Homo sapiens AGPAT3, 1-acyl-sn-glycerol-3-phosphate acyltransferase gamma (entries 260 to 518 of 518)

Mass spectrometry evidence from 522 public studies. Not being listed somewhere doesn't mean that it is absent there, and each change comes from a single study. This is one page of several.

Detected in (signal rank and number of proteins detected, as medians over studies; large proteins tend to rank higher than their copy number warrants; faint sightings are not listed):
* kidney endothelial cells	rank 4200 of 8500 (1 study)
* K562 cells	rank 3900 of 7300 (11 studies, middle half 3200 to 4100)
* Merkel cell carcinoma xenograft tumor (Homo sapiens with Mus musculus)	rank 4700 of 11000 (1 study)
* SK-MEL-28 cells	rank 4700 of 11000 (1 study)
* OCI-AML2 cells	rank 3300 of 5200 (2 studies, 3000 to 3600)
* HFFF-TERT fibroblasts (Homo sapiens with Human betaherpesvirus 5)	rank 3800 of 7000 (2 studies, 3200 to 4400)
* TT cells	rank 4100 of 8100 (1 study)
* Huh7 cells	rank 3900 of 7300 (6 studies, 2700 to 5700)
* leukemic stem/progenitor cells	rank 4000 of 7800 (1 study)
* AsPC-1 cells	rank 3700 of 6700 (1 study)
* hTERT RPE-1 cells	rank 4100 of 7800 (2 studies, 3400 to 4700)
* MDA-MB-468 cells	rank 4300 of 8800 (2 studies)
* ML-2 cells	rank 3500 of 5800 (1 study)
* MIA PaCa-2 cells	rank 3800 of 7000 (3 studies, 3200 to 4900)
* A-498 cells	rank 4000 of 7400 (1 study)
* HEK293 cells	rank 4000 of 7500 (15 studies, middle half 3200 to 4800)
* aortic endothelial cells	rank 4300 of 8600 (1 study)
* brain endothelial cells	rank 4300 of 8500 (1 study)
* NB4 cells	rank 3600 of 6000 (1 study)
* HEL cells	rank 3500 of 5500 (1 study)
* OVSAHO cells	rank 3300 of 5000 (1 study)
* ES-2 cells	rank 3300 of 4800 (1 study)
* placenta barrier model	rank 3900 of 7000 (1 study)
* transplanted colon organoids	rank 3900 of 6700 (1 study)
* LS174T cells	rank 3700 of 6000 (1 study)
* NIH:OVCAR-3 cells	rank 3300 of 4900 (1 study)
* OCI-AML5 cells	rank 3600 of 5900 (1 study)
* glioma stem cells	rank 4400 of 8500 (2 studies, 4100 to 4700)
* HT-1080 cells	rank 4400 of 8500 (2 studies, 4000 to 4800)
* PSN1 cells	rank 4500 of 8900 (1 study)
* U-937 cells	rank 3700 of 6100 (4 studies, 3000 to 4500)
* T47D cells	rank 3800 of 6400 (2 studies)
* 1BR3-hTERT cells	rank 4100 of 7400 (1 study)
* SU.86.86 cells	rank 4300 of 7900 (1 study)
* cortical organoids	rank 3400 of 4900 (3 studies, 3100 to 3700)
* LX-2 cells	rank 4100 of 7300 (2 studies, 3900 to 4300)
* Caco-2 cells (Homo sapiens with Severe acute respiratory syndrome coronavirus 2)	rank 3800 of 6300 (2 studies, 2800 to 4800)
* colon organoids	rank 4200 of 7500 (1 study)
* THP-1 cells	rank 3800 of 6200 (4 studies, 1100 to 4600)
* MEL202 R625G-DEG cells	rank 4300 of 7900 (1 study)
* peripheral blood leukemia cells	rank 3600 of 5700 (2 studies, 3300 to 4000)
* umbilical vein endothelial cells	rank 3800 of 6200 (2 studies, 3500 to 4100)
* A431 cells	rank 4300 of 7900 (1 study)
* SIG-M5 cells	rank 3700 of 5800 (1 study)
* IGROV1 cells	rank 3500 of 5200 (1 study)
* Calu-3 cells	rank 4200 of 7400 (2 studies, 3900 to 4500)
* renal proximal tubular epithelial cells (Homo sapiens with BK polyomavirus)	rank 4200 of 7500 (1 study)
* renal proximal tubular epithelial cells	rank 4300 of 7500 (1 study)
* MCF-7 cells	rank 4200 of 7400 (11 studies, middle half 3400 to 4400)
* HPAF-II cells	rank 3400 of 4900 (1 study)
* CD8+ CAR-T cells	rank 3900 of 6400 (1 study)
* HEK293T cells	rank 4200 of 7300 (10 studies, middle half 3200 to 4600)
* HEK293 Flp-In cells	rank 4500 of 8400 (1 study)
* SK-MEL-2 cells	rank 4400 of 8000 (1 study)
* Calu-3 cells (Homo sapiens with Severe acute respiratory syndrome coronavirus 2)	rank 4300 of 7400 (3 studies, 2400 to 4500)
* MFM223 and MDA-MB-231 cells	rank 4100 of 6900 (1 study)
* LM2 cells	rank 4300 of 7400 (1 study)
* EBC-1 cells	rank 4200 of 7100 (1 study)
* patient-derived tumoroids	rank 4100 of 6600 (1 study)
* THP-1 macrophages (Homo sapiens with Vaccinia virus)	rank 4200 of 7200 (1 study)
* DKFZ-BT66 cells	rank 3800 of 5700 (1 study)
* A549 cells	rank 4500 of 8100 (8 studies, middle half 3600 to 4800)
* esophagus	rank 3900 of 6000 (1 study)
* SUM159PT cells	rank 3800 of 5600 (5 studies, 3300 to 4400)
* bone marrow mesenchymal stem cells	rank 4200 of 7100 (1 study)
* SW620 cells	rank 4200 of 6800 (3 studies, 4100 to 4500)
* ovarian tumor	rank 4300 of 7300 (3 studies, 2800 to 5000)
* LS1034 cells	rank 4500 of 7900 (1 study)
* HAP1 cells	rank 4300 of 7200 (3 studies, 4200 to 6400)
* MEG-01 cells	rank 4400 of 7300 (2 studies, 4000 to 4700)
* SK-MEL-147 cells	rank 4600 of 8000 (1 study)
* PLB-985 cells	rank 3900 of 5900 (1 study)
* organotypic epidermis	rank 4200 of 6700 (1 study)
* skin fibroblasts	rank 4200 of 6700 (2 studies, 2400 to 6100)
* HFFF2 cells	rank 4200 of 6700 (1 study)
* PANC-1 cells	rank 4700 of 8200 (2 studies, 3700 to 5700)
* urothelial cells	rank 4500 of 7500 (1 study)
* urothelial cells (Homo sapiens with BK polyomavirus)	rank 4500 of 7500 (1 study)
* GAMG cells	rank 4400 of 7000 (2 studies, 4000 to 4700)
* D283 Med cells	rank 5100 of 9600 (1 study)
* KBM-7 cells	rank 4500 of 7500 (1 study)
* NCI-H1568 cells	rank 4400 of 7200 (1 study)
* IMR-90 cells	rank 4500 of 7500 (1 study)
* TEX cells	rank 4300 of 6800 (1 study)
* RC-K8 cells	rank 4700 of 7800 (1 study)
* fibroblasts (Homo sapiens with human cytomegalovirus)	rank 4300 of 6600 (1 study)
* HFFF-TERT fibroblasts (Homo sapiens with human cytomegalovirus)	rank 4600 of 7300 (1 study)
* BT-549 cells	rank 4500 of 7000 (1 study)
* COR-L24 cells	rank 4900 of 8500 (1 study)
* SaOS-2 cells	rank 4500 of 7000 (1 study)
* HFFF2 cells (Homo sapiens with Human betaherpesvirus 5)	rank 4400 of 6800 (1 study)
* iPSC-derived neuronal cells	rank 4700 of 7600 (1 study)
* SK-N-BE(2) cells	rank 4700 of 7600 (1 study)
* lymphoma cell lines	rank 5200 of 9100 (1 study)
* H441 cells	rank 4800 of 7700 (2 studies, 4200 to 5400)
* induced neurons	rank 4900 of 8100 (2 studies, 4300 to 5500)
* U-87 MG cells	rank 4700 of 7400 (3 studies, 1600 to 5700)
* pancreatic neuroendocrine neoplasm	rank 4600 of 7000 (1 study)
* T-ALL cells	rank 4700 of 7500 (1 study)
* TIG-3 cells	rank 4500 of 6700 (1 study)
* medulloblastoma	rank 5000 of 8200 (1 study)
* prostate cancer cells	rank 5500 of 9600 (1 study)
* KYSE-270 cells	rank 5100 of 8300 (1 study)
* H460 cells	rank 4500 of 6500 (1 study)
* medulloblastoma tumor	rank 5100 of 8300 (1 study)
* breast	rank 4800 of 7300 (1 study)
* BLM cells	rank 5000 of 7700 (1 study)
* KM12C cells	rank 4600 of 6800 (1 study)
* giant cell tumor of bone cells	rank 4800 of 7000 (1 study)
* LPS141 cells	rank 5200 of 8200 (1 study)
* head and neck squamous cell carcinoma tumor	rank 5500 of 9200 (1 study)
* RKO cells	rank 5000 of 7400 (1 study)
* iPSC-derived cardiomyocytes	rank 5400 of 8800 (2 studies, 4200 to 6600)
* HCT116 cells	rank 5300 of 8300 (7 studies, 4000 to 5700)
* OV81.2 cells	rank 4900 of 7200 (1 study)
* iPSC-derived neurons	rank 5100 of 7600 (2 studies, 4600 to 5500)
* CD34+ hematopoietic stem/progenitor cells	rank 4900 of 7000 (1 study)
* NCI-H2030 cells	rank 5200 of 7900 (1 study)
* BE(2)-C cells	rank 5100 of 7400 (1 study)
* WM239A cells	rank 5000 of 7200 (1 study)
* Huh7 cells (Homo sapiens with Severe acute respiratory syndrome coronavirus 2)	rank 5100 of 7600 (1 study)
* Ewing sarcoma cells	rank 5100 of 7300 (1 study)
* embryoid bodies	rank 5800 of 9000 (1 study)
* NALM-6 cells	rank 5500 of 8100 (1 study)
* HMC3 cells	rank 5600 of 8200 (1 study)
* 1321N1 cells	rank 7500 of 11000 (1 study)

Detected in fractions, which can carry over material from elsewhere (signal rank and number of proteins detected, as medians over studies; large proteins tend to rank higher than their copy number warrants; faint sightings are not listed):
* HEK293T cells, REEP5-positive ER membrane vesicles	rank 330 of 3700 (1 study)
* retinal pigment epithelium, mitochondria-enriched fraction	rank 420 of 4100 (1 study)
* cerebral cortex, sarkosyl-insoluble fraction	rank 480 of 1800 (1 study)
* spinal cord, synaptoneurosomes	rank 870 of 5500 (1 study)
* angular gyrus, sarkosyl-insoluble fraction	rank 1000 of 7500 (1 study)
* metastatic melanoma tissue, extracellular vesicles	rank 1100 of 6000 (1 study)
* P493-6 cells, membranes	rank 740 of 2700 (1 study)
* liver, microsomes	rank 890 of 3800 (1 study)
* A549 cells, early endosomes (Homo sapiens with Influenza A virus)	rank 1400 of 7400 (1 study)
* K562 cells, lysosomal insoluble fraction	rank 1000 of 3600 (1 study)
* cerebral cortex, synaptoneurosomes	rank 1300 of 5400 (1 study)
* K562 cells, lysosomes	rank 1100 of 3700 (1 study)
* retina, RIPA buffer extract	rank 1300 of 4600 (1 study)
* A549 cells, late endosomes (Homo sapiens with Influenza A virus)	rank 1600 of 7200 (1 study)

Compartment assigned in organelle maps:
* endoplasmic reticulum	Flp-In 293 cells, MRC-5 cells, fibroblasts, liver, HEK293 cells, THP-1 cells, iNeurons, A549 cells

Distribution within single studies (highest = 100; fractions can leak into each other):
* thyroid cancer cells 100, kidney cancer cell lines 68, prostate cancer cell lines 66, biliary tract cancer cell lines 62, down to soft tissue cancer cell lines 37
* HCC1187 cells 100, MCF7 cells 55, HCC70 cells 48, SK-BR-3 cells 46, down to HCC1569 cells 29
* HCC1419 cells 100, MCF7 cells 94, MDA-MB-157 cells 79, HCC1143 cells 71, down to HCC38 cells 48
* hepatocytes 100, Kupffer cells 44, hepatic stellate cells 14, liver sinusoidal endothelial cells 7
* foreskin fibroblasts 100, embryoid bodies 53, embryonic stem cells 33
* foreskin fibroblasts 100, embryoid bodies 36, embryonic stem cells 26
* SET-2 cells 100, HL-60 cells 91, UT-7 cells 85, ME-1 cells 76, down to HEL92.1.7 cells 18
* COG-LL-356h cells 100, CCRF-SB cells 96, MHH-CALL-2 cells 74, COG-LL-394h cells 68, down to MOLT-13 cells 15
* TT cells 100, SU.86.86 cells 85, COR-L24 cells 67, KYSE-270 cells 44
* Caco-2 cells membranes 100, SK-BR-3 cells membranes 24, PNT2 cells membranes 9
* PLC/PRF/5 cells 100, Hep3B cells 79, HepG2 cells 76, HuH-6 cells 75, down to HLE cells 4
* MCF7 cells 100, A431 cells 63, K562 cells 61, SK-MEL-2 cells 61, down to Jurkat cells 14
* PLC/PRF/5 cells 100, Hep3B cells 79, HepG2 cells 76, Huh-6 cells 75, down to HLE cells 4
* MOLM-16 cells 100, NOMO-1 cells 35, K562 cells 23
* fractions of HEK293T cells: REEP5-positive ER membrane vesicles 100, microsomes 9, whole 4
* fractions of MDA-MB-231 cells: motile vesicles 100, blebbisomes 47, large extracellular vesicles 34, small extracellular vesicles 4

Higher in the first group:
* human 1BR3-hTERT immortalized fibroblasts | 6 Gy irradiation (48 h) vs untreated, in PBRM1 knockout cells | 1.4x (n=2)
* human 22Rv1 prostate cancer cells vs human RWPE-1 benign prostate epithelial cells | 22Rv1 prostate cancer cells vs benign RWPE-1 cells, both in MEM | 1.5x (n=3)
* human ASC/TERT1 adipose-derived mesenchymal stem cells carrying an empty vector | osteogenic induction for 14 days vs growth medium (day 0), mock control cells | 2x (n=3)
* primary B cells isolated from human peripheral blood and cultured | EBV infection (14 days) vs uninfected | 1.7x (n=3)
* primary B cells isolated from human peripheral blood and cultured | EBV infection (28 days) vs uninfected | 2.1x (n=3)
* human cerebral organoids derived from stem cells | day 70 vs day 0 of differentiation | 1.6x (n=4)
* human cerebral organoids derived from stem cells | day 120 vs day 0 of differentiation | 1.7x (n=4)
* 10-week cortical organoids differentiated from human induced pluripotent stem cells vs human induced pluripotent stem cells (UCLiOO017-A-1 line) | cortical organoids (IDMA medium) vs undifferentiated iPSCs | quantified only in IDMA organoid (n=3)
* 10-week cortical organoids differentiated from human induced pluripotent stem cells vs human induced pluripotent stem cells (UCLiOO017-A-1 line) | cortical organoids (BrainPhys medium) vs undifferentiated iPSCs | quantified only in BrainPhys organoid (n=3)
* cultured human cells | FBL knockdown vs scrambled control, 96 h | 1.4x (n=3)
* human neocortex-derived neuroepithelial stem cell cultures | 60 days of differentiation vs undifferentiated stem cells | 2.4x (n=3)
* human neocortex-derived neuroepithelial stem cell cultures | 90 days of differentiation vs undifferentiated stem cells | 2x (n=3)
* human neocortex-derived neuroepithelial stem cell cultures | 120 days of differentiation vs undifferentiated stem cells | 1.8x (n=2)
* embryoid bodies differentiated from human H9 embryonic stem cells vs human H9 embryonic stem cells | embryoid body differentiation vs undifferentiated stem cells | 1.5x (n=3)
* embryoid bodies differentiated from human HS980 embryonic stem cells vs human HS980 embryonic stem cells | embryoid body differentiation vs undifferentiated stem cells | 1.4x (n=3)
* human EW-1 Ewing sarcoma cells with doxycycline-inducible EWSR1-FLI1 shRNA | doxycycline-induced EWSR1-FLI1 knockdown vs untreated | 1.9x (n=3)
* human GSC456 glioblastoma stem cells | YRDC knockdown vs control knockdown, both in high threonine medium | 1.6x (n=4)
* human HCC827 lung adenocarcinoma cells | gefitinib-resistant HCC827/GR vs parental HCC827 | 2x (n=3)
* human HEK293 wild-type cells | hypoxia (1% O2, 1 week) vs normoxia (21% O2) | 1.6x (n=3)
* human HEK293T cells | chronic heat stress 39 °C for 4 days vs 37 °C, wild type | 1.8x (n=3)
* human HEK293T cells | chronic heat stress 39 °C for 4 days vs 37 °C, Hsp90α knockout | 1.8x (n=3)
* human HMC3 microglial cells | Torin2 (24 h) vs DMSO | 1.5x (n=3)
* human HT-29 colorectal adenocarcinoma cells | 50 µM mitragynine (24 h) vs DMSO vehicle | 1.7x (n=5)
* induced hepatocytes differentiated from human iPSCs in culture vs human induced pluripotent stem cells | induced hepatocytes vs iPSCs, both control | 28x (n=5)
* human hiPSC-derived Ngn2-induced neurons vs human hiPSCs | Ngn2-induced neurons (18 days) vs hiPSCs | quantified only in iN neurons (n=2)
* H9 human embryonic stem cells differentiating into induced neurons by NGN2 induction | day 1 vs day 0 of neuronal differentiation | 1.5x (n=2)
* H9 human embryonic stem cells differentiating into induced neurons by NGN2 induction | day 4 vs day 0 of neuronal differentiation | 1.5x (n=2)
* H9 human embryonic stem cells differentiating into induced neurons by NGN2 induction | day 6 vs day 0 of neuronal differentiation | 2.1x (n=2)
* H9 human embryonic stem cells differentiating into induced neurons by NGN2 induction | day 8 vs day 0 of neuronal differentiation | 2.9x (n=2); this study has 2 more such comparisons
* human iPSC-derived cells carrying doxycycline-inducible NGN2, cultured feeder-free | day 7 of neuronal induction vs undifferentiated iPSCs | quantified only in Day 7 neurons (n=3)
* human iPSC-derived cells carrying doxycycline-inducible NGN2, cultured feeder-free | day 14 of neuronal induction vs undifferentiated iPSCs | quantified only in Day 14 neurons (n=3)
* human Ff-I01 iPSCs differentiated into hepatocyte-like cells in 2D culture | day 4 of differentiation vs day 0 iPSCs | 11x (n=2)
* human Ff-I01 iPSCs differentiated into hepatocyte-like cells in 2D culture | day 7 of differentiation vs day 0 iPSCs | 7.5x (n=3)
* human Ff-I01 iPSCs differentiated into hepatocyte-like cells in 2D culture | day 9 of differentiation vs day 0 iPSCs | 8.2x (n=3)
* human Ff-I01 iPSCs differentiated into hepatocyte-like cells in 2D culture | day 11 of differentiation vs day 0 iPSCs | 16x (n=3); this study has 3 more such comparisons
* human jejunal enteroids derived from adult stem cells | apical-out suspension culture vs Matrigel culture, both in differentiation medium for 6 days | 3.7x (n=4)
* immortalized human KM155C25 skeletal muscle satellite cells | differentiation day 3 (72 h) vs proliferating myoblasts (day -1) | 1.3x (n=3)
* immortalized human KM155C25 skeletal muscle satellite cells | differentiation day 4 (96 h) vs proliferating myoblasts (day -1) | 1.5x (n=3)
* fresh-frozen tumour tissue from patients with liver or bile duct cancers | hepatocellular carcinoma vs intrahepatic cholangiocarcinoma on normal liver | 2.1x (n=6)
* membrane proteins from human lung adenocarcinoma cell lines | CL1-5 cell line vs CL1-0 cell line | 1.9x (n=3)
* human MDA-MB-231 breast cancer cells | palbociclib (7 days) vs DMSO, in serum-containing medium | 1.5x (n=2)
* human MDA-MB-231 breast cancer cells | palbociclib (7 days) vs DMSO, serum-free medium for the last 24 h | 1.5x (n=3)
* human MHH-ES-1 Ewing sarcoma cells with doxycycline-inducible EWSR1-FLI1 shRNA | doxycycline-induced EWSR1-FLI1 knockdown vs untreated | 1.7x (n=3)
* hSYN1::dTomato-positive cells FACS-sorted from telencephalic organoids grown from human H9 dual reporter stem cells | day 120 vs day 40 in hSYN1::dTomato+ neurons | 1.5x (n=3)
* human OCI-Ly18 diffuse large B cell lymphoma cells | DOT1L inhibitor plus EZH2 inhibitor vs DMSO | 1.6x (n=4)
* human PC3 prostate cancer cells vs human RWPE-1 benign prostate epithelial cells | PC3 prostate cancer cells vs benign RWPE-1 cells, both in MEM | 2.8x (n=3)
* human RD-ES Ewing sarcoma cells with doxycycline-inducible EWSR1-FLI1 shRNA | doxycycline-induced EWSR1-FLI1 knockdown vs untreated | 1.6x (n=3)
* human ReNcell neural stem cells differentiated into neurons | day 3 vs day 0 of neuronal induction, 2D culture | 2.2x (n=2)
* human ReNcell neural stem cells differentiated into neurons | day 8 vs day 0 of neuronal induction, 2D culture | 3.7x (n=2)
* human ReNcell neural stem cells differentiated into neurons | day 18 vs day 0 of neuronal induction, 2D culture | 4.3x (n=2)
* human ReNcell neural stem cells differentiated into neurons | day 3 vs day 0 of neuronal induction, 3D culture | 1.8x (n=2); this study has 2 more such comparisons
* human SH-SY5Y neuroblastoma cells | differentiation for 10 days vs undifferentiated, wild type | 1.9x (n=3)
* human SU-DHL-6 diffuse large B cell lymphoma cells | DOT1L inhibitor plus EZH2 inhibitor vs DMSO | 1.6x (n=4)
* human SW1222 colorectal cancer cells | hypoxia vs normoxia, both at pH 7.4 | 2.3x (n=3)
* PMA-differentiated human THP-1 macrophages vs human THP-1 cells | PMA-differentiated M0 macrophages vs undifferentiated THP-1 monocytes | 2.5x (n=3)
* human naive pluripotent stem cells differentiated in 2D culture toward trophectoderm | 2% DMSO vs N2B27 medium without DMSO | 2.4x
* human U1 promonocytic cells latently infected with HIV-1 | DON plus prostratin vs untreated | 1.4x (n=3)
* human U937 promonocytic cells | DON vs untreated | 1.4x (n=3)
* human U937 promonocytic cells | DON plus prostratin vs untreated | 1.6x (n=3)
* human UM-Chor1 chordoma cells expressing Cas9 | TBXT-inhibiting DARPin D4 vs control DARPin E3_5, both with non-targeting sgRNA | 1.6x (n=3)

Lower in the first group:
* human C3A hepatocellular carcinoma cells | 3D culture vs 2D culture | 1.8x (n=3)
* frontal cortex tissue homogenates from human donors | cerebral amyloid angiopathy vs non-demented controls (Braak 0-3) | quantified only in Control (n=5)
* crude chromatin fraction of human HEK293 cells | heat shock vs control | 1.5x (n=3)
* human Hep3B hepatoma cells with endogenous PNPLA3 (HiBiT-tagged) | PNPLA3-I148M vs wild-type PNPLA3 | 1.4x (n=8)
* human Hep3B hepatoma cells with endogenous PNPLA3 (HiBiT-tagged) | PNPLA3-I148M vs wild-type PNPLA3, both treated with oleic acid for 16 h | 1.5x (n=8)
* hepatic progenitor cells (day 9 of differentiation) derived from human embryonic stem cells | HNF4A DNA-binding domain deletion vs wild type, at day 9 | 2.1x (n=4)
* immature hepatocytes (day 16 of differentiation) derived from human embryonic stem cells | HNF4A DNA-binding domain deletion vs wild type, at day 16 | 2.8x (n=4)
* 3D spheroids of primary human hepatocytes | serum-free substitute vs fetal bovine serum at seeding, 2 weeks culture | 1.5x (n=4)
* human induced pluripotent stem cells 201B7 vs human dermal fibroblasts HDF1388 in culture | iPSC 201B7 vs parental dermal fibroblasts | quantified only in Fibroblasts (n=3)
* human K029A melanoma cells | chronic BRAF-inhibitor resistant vs parental, both DMSO-treated | 1.7x (n=3)
* kidney organoids differentiated from human induced pluripotent stem cells | day 34 vs day 22 of differentiation | 5.6x (n=3)
* liver tissue from patients with hepatocellular carcinoma | hepatocellular carcinoma tumor vs adjacent non-tumor tissue | 2x (n=124)
* formalin-fixed paraffin-embedded liver tissue from patients with hepatocellular carcinoma | lymphocyte-rich hepatocellular carcinoma vs adjacent normal tissue | 2.2x (n=13)
* human induced pluripotent stem cell-derived retinal pigment epithelium monolayers | 48 h after enzymatic dissociation vs undissociated monolayer | 1.3x (n=3)
* in vitro differentiated human SGBS adipocytes | 10 µM TBBPA vs DMSO (4 days) | 2.1x (n=4)
* in vitro differentiated human SGBS adipocytes | 10 µM TCBPA vs DMSO (4 days) | 1.6x (n=4)
* in vitro differentiated human SGBS adipocytes | 10 µM TBBPA vs DMSO (8 days) | 2.6x (n=4)
* in vitro differentiated human SGBS adipocytes | 10 µM TCBPA vs DMSO (8 days) | 2.1x (n=4)
* human SK-N-BE2 neuroblastoma cells | VZV infection (22 h) vs uninfected | 1.6x (n=4)
* human SKOV3-IP1 ovarian cancer cells | 500 nM decitabine vs untreated | 2.8x (n=3)
* human U251 glioblastoma cells carrying doxycycline-inducible shRNA | DYRK1A knockdown (doxycycline 72 h) vs same cells without doxycycline | 1.9x (n=3)
* human U251 glioblastoma cells carrying doxycycline-inducible shRNA | DYRK1A shRNA vs scramble control, both with doxycycline for 72 h | 1.9x (n=3)
* tissue-engineered human veins | reconditioning with whole blood vs decellularized | 1.8x (n=15)

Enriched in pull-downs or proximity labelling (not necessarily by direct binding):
* anti-FLAG pull-downs from human AC16 cardiomyocytes | FLAG-PLIN5 pull-down vs FLAG-β-Gal pull-down | quantified only in PLIN5 wt IP (n=3)
* anti-FLAG pull-downs from human AC16 cardiomyocytes | FLAG-PLIN5(Δ461-463) pull-down vs FLAG-β-Gal pull-down | quantified only in PLIN5 Δ461-463 IP (n=3)
* Strep-Tactin pull-downs from human HEK293 Jump-In cells expressing Strep-HA tagged bait | SLC6A8 wild-type pull-down vs GFP alone | quantified only in SLC6A8 WT (n=2)
* streptavidin pull-downs of biotinylated proteins from human HEK293T cells transiently expressing APEX2 fusion proteins | GPER1-APEX2 proximity labelling vs APEX2-NES control | 2.6x (n=3)
* human HEK293T cells expressing EMC3-mScarlet epitope-tag constructs | ER-tag anti-HA IP vs control-tag IP | quantified only in ER IP (n=3)
* streptavidin pull-downs from ER membrane fractions of human HEK293T cells treated with oleic acid | TurboID-TMEM120A vs TurboID-NES | 4.5x (n=3)

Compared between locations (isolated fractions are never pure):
* Homo sapiens | primary adipocytes vs stromal vascular fraction | 1.8x higher (n=7)
* extracellular vesicles isolated by density gradient from postmortem brain tissue of individuals with Alzheimer's disease | density fraction 4 (endo-lysosomal-enriched EVs) vs fraction 1 (plasma membrane-enriched EVs) | 2.4x higher (n=8)
* extracellular vesicles isolated by density gradient from postmortem brain tissue of individuals with Alzheimer's disease | density fraction 8 vs fraction 1 | 2.8x higher (n=5)
* Homo sapiens CD4+ T cells | membrane/organelle fraction vs cytosol, resting cells | 5.8x higher (n=3)
* cortical brain tissue of healthy adult humans | isolated cerebral vessels vs bulk cortical tissue | 7.4x higher (n=4)
* Homo sapiens | foreskin fibroblasts vs H9 embryonic stem cells | 2.9x higher (n=3)
* Homo sapiens | foreskin fibroblasts vs HS980 embryonic stem cells | 3.8x higher (n=3)
* human HEK293T cells expressing cleavable epitope-tagged REEP5 | microsomes vs cell lysate | 2.3x higher (n=3)
* Homo sapiens | hepatic stellate cells vs hepatocytes | 6.7x lower (n=3)
* Homo sapiens | HepG2 cells vs PH5CH hepatocytes | 3.6x higher (n=3)
* Homo sapiens | liver sinusoidal endothelial cells vs hepatocytes | 12x lower (n=3)
* extracellular vesicles from human MDA-MB-231 breast cancer cells | MoVes vs small EVs | 29x higher (n=3)
* Homo sapiens | islets vs exocrine tissue, non-pregnant | 1.6x lower (n=6)